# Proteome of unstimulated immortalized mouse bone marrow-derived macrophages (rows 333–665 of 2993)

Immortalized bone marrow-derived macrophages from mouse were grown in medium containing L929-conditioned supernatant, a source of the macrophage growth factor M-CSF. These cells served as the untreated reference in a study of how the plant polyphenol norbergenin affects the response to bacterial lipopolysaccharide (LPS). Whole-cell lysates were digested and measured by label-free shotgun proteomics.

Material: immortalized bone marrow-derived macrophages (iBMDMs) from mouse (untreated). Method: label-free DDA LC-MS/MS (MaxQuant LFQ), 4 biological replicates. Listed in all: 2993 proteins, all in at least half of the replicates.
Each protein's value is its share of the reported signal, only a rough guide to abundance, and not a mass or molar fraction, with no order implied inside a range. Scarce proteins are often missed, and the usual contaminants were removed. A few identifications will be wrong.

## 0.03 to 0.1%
gene,accession
Acat1,Q8QZT1
Ak2,Q9WTP6
Akr1b1,P45376
Anp32a,O35381
Anp32b,Q9EST5
Atp5mg,Q9CPQ8
Atp6v1a,P50516
Atp6v1d,P57746
Atxn2l,Q7TQH0
Blvra,Q9CY64
Capzb,P47757
Cbx3,P23198
Cct3,P80318
Cct4,P80315
Cct7,P80313
Cdc37,Q61081
Cdc42,P60766
Coro1b,Q9WUM3
Cotl1,Q9CQI6
Csrp1,P97315
Cyb5a,P56395
Cybb,Q61093
Cycs,P62897
Dbnl,Q62418
Dynlrb1,P62627
Eef1g,Q9D8N0
Eif3a,P23116
Eif4g1,Q6NZJ6
Eif4h,Q9WUK2
Eif6,O55135
Etfb,Q9DCW4
Ewsr1,Q61545
Fbl,P35550
Fus,P56959
Fyb1,O35601
Gclm,O09172
Gnai2,P08752
Got2,P05202
Grpel1,Q99LP6
Gsto1,O09131
Gusb,P12265
H2ax,P27661
Hk3,Q3TRM8
Hsp90aa1,P07901
Hspa4,Q61316
Ifi211,P0DOV1
Itgam,P05555
Khdrbs1,Q60749
Khsrp,Q3U0V1
Lrrc25,Q8K1T1
Marcksl1,P28667
Mbnl1,Q9JKP5
Mtap,Q9CQ65
Mydgf,Q9CPT4
Nampt,Q99KQ4
Ndufa4,Q62425
Ndufs7,Q9DC70
Nono,Q99K48
Ola1,Q9CZ30
Oxct1,Q9D0K2
Paics,Q9DCL9
Pcyox1,Q9CQF9
Pdxk,Q8K183
Pebp1,P70296
Phb1,P67778
Picalm,Q7M6Y3
Plec,Q9QXS1
Ppp1r18,Q8BQ30
Psma5,Q9Z2U1
Psma6,Q9QUM9
Psma7,Q9Z2U0
Psmc1,P62192
Psmc3,O88685
Ptbp1,P17225
Q5XFZ0,Q5XFZ0
Rhoa,Q9QUI0
Rpl5,P47962
Rplp2,P99027
Rps24,P62849
Rps9,Q6ZWN5
Rsl1d1,Q8BVY0
S100a10,P08207
Saa3,P04918
Sdha,Q8K2B3
Sdhb,Q9CQA3
Septin7,O55131
Shmt2,Q9CZN7
Smchd1,Q6P5D8
Snd1,Q78PY7
Snrpd3,P62320
Snx3,O70492
Sri,Q6P069
Srsf2,Q62093
Srsf6,Q3TWW8
Ssb,P32067
Sub1,P11031
Suclg1,Q9WUM5
Sumo2/Sumo3,P61957
Timm8a1,Q9WVA2
Tmpo,Q61033
Tpt1,P63028
Tufm,Q8BFR5
Twf1,Q91YR1
U2af1/U2af1l4,Q9D883
U2af2,P26369
Uap1l1,Q3TW96
Ube2n,P61089
Ube2v2,Q9D2M8

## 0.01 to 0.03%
gene,accession
Abi1,Q8CBW3
Acaa2,Q8BWT1
Acadl,P51174
Acod1,P54987
Acp1,Q9D358
Actn4,P57780
Adh5,P28474
Agfg1,Q8K2K6
Aimp1,P31230
Akr1b8,P45377
Akr1c13,Q8VC28
Aldoc,P05063
Apex1,P28352
Arpc3,Q9JM76
Arpc5l,Q9D898
Arrb2,Q91YI4
Asah1,Q9WV54
Asph,Q8BSY0
Atp1b3,P97370
Atp5if1,O35143
Atp5mk,Q78IK2
Atp5pf,P97450
B2m,P01887
Banf1,O54962
Basp1,Q91XV3
Bax,Q07813
Bola2,Q8BGS2
Brk1,Q91VR8
Btf3,Q64152
C1qb,P14106
Calu,O35887
Caprin1,Q60865
Capza2,P47754
Cat,P24270
Cbfb,Q08024
Cct5,P80316
Clic4,Q9QYB1
Cmpk1,Q9DBP5
Cmpk2,Q3U5Q7
Cnpy3,Q9DAU1
Cox4i1,P19783
Cox5b,P19536
Cox6a1,P43024
Cox7c,P17665
Creg1,O88668
Cst3,P21460
Ctsc,P97821
Ddx1,Q91VR5
Ddx21,Q9JIK5
Dlat,Q8BMF4
Dlst,Q9D2G2
Dusp3,Q9D7X3
Echs1,Q8BH95
Edf1,Q9JMG1
Eif3b,Q8JZQ9
Eif3d,O70194
Eif4b,Q8BGD9
Eprs1,Q8CGC7
Farsb,Q9WUA2
Fcer1g,P20491
Fh,P97807
Fkbp3,Q62446
Fkbp4,P30416
Fubp1,Q91WJ8
G3bp1,P97855
G6pdx,Q00612
Gart,Q64737
Gatd3,Q9D172
Glrx3,Q9CQM9
Gm2a,Q60648
Gmfb,Q9CQI3
Gmfg,Q9ERL7
Gnb1,P62874
Grb2,Q60631
H2-K1,P01901
Hadha,Q8BMS1
Hadhb,Q99JY0
Hdgf,P51859
Hexa,P29416
Hexb,P20060
Hmga1,P17095
Hmox1,P14901
Hmox2,O70252
Hnrnpdl,Q9Z130
Hnrnph1,O35737
Hyou1,Q9JKR6
Idh2,P54071
Idh3a,Q9D6R2
Ifi207,E9Q3L4
Immt,Q8CAQ8
Inpp5d,Q9ES52
Isg20,Q9JL16
Itgb2,P11835
Kpnb1,P70168
Lmnb1,P14733
Lrp1,Q91ZX7
Lrpap1,P55302
Lsp1,P19973
Man2b2,O54782
Mapre1,Q61166
Marcks,P26645
Mideas,E9Q2I4
Mpeg1,A1L314
Mtdh,Q80WJ7
Mvp,Q9EQK5
Mybbp1a,Q7TPV4
Myl12b,Q3THE2
Myo1e,E9Q634
Naa50,Q6PGB6
Nans,Q99J77
Napg,Q9CWZ7
Nars1,Q8BP47
Ncf2,O70145
Ndrg1,Q62433
Ndufa2,Q9CQ75
Necap2,Q9D1J1
Nifk,Q91VE6
Nmt1,O70310
Nolc1,E9Q5C9
Nop56,Q9D6Z1
Npc2,Q9Z0J0
Nt5c,Q9JM14
Nudt5,Q9JKX6
Pak2,Q8CIN4
Pcbp2,Q61990
Pdcd5,P56812
Pdcd6ip,Q9WU78
Pdha1,P35486
Pfkl,P12382
Phb2,O35129
Pilra,Q2YFS3
Pin4,Q9CWW6
Pitpna,P53810
Plek,Q9JHK5
Plin3,Q9DBG5
Ppp1r14b,Q62084
Ppp1r2,Q9DCL8
Ppp2r1a,Q76MZ3
Prkar1a,Q9DBC7
Prkcsh,O08795
Psma2,P49722
Psmb10,O35955
Psmc5,P62196
Psmd4,O35226
Psme3,P61290
Ptpn12,P35831
Ptprc,P06800
Pycard,Q9EPB4
Pycr2,Q922Q4
Qki,Q9QYS9
Rab11fip5,Q8R361
Rab7a,P51150
Rack1,P68040
Raly,Q64012
Rangap1,P46061
Rars1,Q9D0I9
Rbbp4,Q60972
Rbm8a,Q9CWZ3
Rcc2,Q8BK67
Rpl22l1,Q9D7S7
Rplp0,P14869
Rpn1,Q91YQ5
Rtcb,Q99LF4
Rtn3,Q9ES97
Rtn4,Q99P72
Rttn,Q8R4Y8
Ruvbl1,P60122
Ruvbl2,Q9WTM5
S100a11,P50543
S100a6,P14069
Samhd1,Q60710
Sarnp,Q9D1J3
Scp2,P32020
Scpep1,Q920A5
Sdf2l1,Q9ESP1
Septin2,P42208
Sgta,Q8BJU0
Sirpa,P97797
Slc25a4,P48962
Slirp,Q9D8T7
Snrpb/Snrpn,P27048
Snrpc,Q62241
Snrpd1,P62315
Snrpd2,P62317
Snrpf,P62307
Snu13,Q9D0T1
Snx1,Q9WV80
Spr,Q64105
Srm,Q64674
Srsf1,Q6PDM2
Srsf5,O35326
Strap,Q9Z1Z2
Stx7,O70439
Taf15,Q8BQ46
Tardbp,Q921F2
Tcea1,P10711
Tcp1,P11983
Tfg,Q9Z1A1
Tfrc,Q62351
Tmod3,Q9JHJ0
Tomm34,Q9CYG7
Tpd52l2,Q9CYZ2
Tpp1,O89023
Tpp2,Q64514
Trim28,Q62318
Tubb2a/Tubb2b,Q7TMM9
Tubb6,Q922F4
Txndc12,Q9CQU0
Txndc5,Q91W90
Uba1,Q02053
Ube2d3/Ube2d2,P61079
Ube2m,P61082
Ubqln1,Q8R317
Ubxn1,Q922Y1
Uqcrb,Q9D855
Uqcrfs1,Q9CR68
Uqcrh,P99028
Uqcrq,Q9CQ69
Usp14,Q9JMA1
Vars1,Q9Z1Q9
Vasp,P70460
Vps4b,P46467
Wasf2,Q8BH43
Ywhaq,P68254
Zyx,Q62523